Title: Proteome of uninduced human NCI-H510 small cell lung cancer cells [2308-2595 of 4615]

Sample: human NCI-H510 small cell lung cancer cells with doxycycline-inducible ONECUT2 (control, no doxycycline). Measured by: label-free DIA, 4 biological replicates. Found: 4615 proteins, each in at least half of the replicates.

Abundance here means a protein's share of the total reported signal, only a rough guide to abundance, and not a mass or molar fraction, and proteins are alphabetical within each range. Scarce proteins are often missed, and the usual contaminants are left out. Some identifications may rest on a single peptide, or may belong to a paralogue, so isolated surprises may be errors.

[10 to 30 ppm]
  AARS1
  AATF
  ABCB6
  ABCC1
  ACAT2
  ADI1
  AGPAT1
  AGPAT5
  ALG13
  ANKRD28
  ANXA4
  ARIH1
  ARL8A
  ASPM
  ATAD2B
  ATG4B
  ATOX1
  BCS1L
  BID
  BRAT1
  BRD8
  C11orf98
  C1orf52
  C2orf49
  CACNG6
  CASK
  CAT
  CCDC97
  CCS
  CCZ1B/CCZ1
  CD47
  CDC34
  CERS2
  CERS4
  CGGBP1
  CGN
  CHD1
  CHD6
  CHD8
  CHID1
  CHMP3
  CIP2A
  CIRBP
  CLDN3
  CLPTM1L
  CNOT3
  COG7
  COX17
  COX7A2L
  CPT1A
  CRTC1
  CST3
  CTDP1
  DCTD
  DERPC
  DHRS4
  DHX8
  DIDO1
  DIS3L2
  DNM1
  DOCK9
  DPM3
  DUS1L
  EDC4
  EIF3A
  EIF3L
  EIF3M
  EMC10
  ERAL1
  ERAP1
  ERCC2
  ETV6
  EXOSC9
  FADS1
  GCSH
  GFM2
  GINS2
  GNL3L
  GPS1
  GRB2
  GSE1
  GSPT1
  GTF2E1
  HDHD2
  HINT3
  HSD17B7
  INPPL1
  INTS11
  IPO13
  IRF2BP2
  ITGA3
  JPT2
  KARS1
  KDSR
  KIF5C
  L2HGDH
  LACTB2
  LAMTOR5
  LANCL2
  LDB1
  LEO1
  LGALS8
  LHPP
  LIMA1
  LRRC1
  LYRM7
  MAD1L1
  MAIP1
  MANEAL
  MAOA
  MAP2
  MAPRE3
  MBD2
  MBOAT7
  MCAT
  MCCC2
  MED12
  MED14
  MED15
  MED20
  MED22
  MED4
  MEMO1
  METTL9
  MGME1
  MLF2
  MOV10
  MRGBP
  MRPL27
  MRPL54
  MSI2
  MT-ATP6
  MT-ATP8
  MTIF2
  MTX1
  MVB12A
  MVD
  MYH11
  NAA10
  NACC1
  NAGLU
  NCALD
  NCAPD3
  NCDN
  NCOR2
  NELFA
  NELFB
  NEMP1
  NIPSNAP3B
  NR2C2
  NSMCE2
  NT5C2
  NUBP1
  NUDT14
  OPA3
  ORC2
  PAIP1
  PAK4
  PAXX
  PCIF1
  PCSK2
  PDCD6
  PDCL3
  PDE6D
  PHF10
  PI4K2A
  PIGK
  PIGU
  PIH1D1
  PKP2
  PLGRKT
  PLPP2
  PLSCR1
  PM20D2
  PML
  PNMA3
  PODXL
  POLDIP3
  POLR1F
  PPP6R1
  PRC1
  PRIM1
  PRKAG1
  PRPF31
  PRPF38B
  PSMB8
  PSMC4
  PSMG2
  PSMG3
  PTGR2
  QTRT2
  RAB3B
  RABIF
  RAI14
  RASA1
  RBM22
  RBM46
  RCE1
  REEP1
  RGS10
  RHOG
  RPL28
  RPL36AL
  RPL7L1
  RPRD1A
  RRAGC
  RRP8
  RRS1
  RSBN1
  RUFY3
  SAP130
  SARM1
  SARS2
  SCFD2
  SCYL2
  SDF2L1
  SDHA
  SEPTIN2
  SH3GLB2
  SHPK
  SIL1
  SIRT6
  SKIC3
  SLC27A4
  SMAD2
  SMARCC2
  SMC4
  SMN1
  SMPDL3B
  SNAP25
  SNX15
  SNX2
  SP3
  SRC
  SRP19
  SRR
  SS18
  STAT1
  STT3A
  STX5
  SUMO2
  SV2A
  SYP
  TAF10
  TAGLN3
  TARS1
  TBC1D24
  TBCB
  TDRKH
  THAP4
  THNSL1
  TIPRL
  TLK2
  TMED4
  TMEM50A
  TMX4
  TOPBP1
  TPBG
  TRAF2
  TRAPPC1
  TRAPPC2/TRAPPC2B
  TRAPPC8
  TTC5
  TTI1
  TXNDC9
  UBA6
  UBE2Q1
  UBE3A
  UBL7
  UBQLN2
  UCHL3
  UPF2
  URB1
  UTP14A
  VAC14
  VCAN
  VMA12
  VPS18
  VPS26B
  VPS52
  VPS72
  VTA1
  WDR13
  ZFP91
  ZNF428
  ZNF598
  ZNF622
  ZNF768